NDUFB3, Complex I-B12, Gallus gallus [E1C4U7]

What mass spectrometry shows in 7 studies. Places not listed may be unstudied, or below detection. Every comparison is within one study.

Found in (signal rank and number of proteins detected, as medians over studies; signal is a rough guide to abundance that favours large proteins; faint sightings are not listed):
  liver [no. 320 of 5300 (1 study)]
  brain [no. 1200 of 6300 (1 study)]
  chondrogenic micromass culture [no. 1400 of 5900 (1 study)]
  midbrain [no. 1800 of 5800 (1 study)]
  DT40 cells [no. 1900 of 5100 (2 studies, 1500 to 2300)]

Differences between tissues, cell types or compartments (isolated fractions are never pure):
  Gallus gallus embryo cells | migrasomes (trypsin) vs cell body | 2.2× higher (n=2)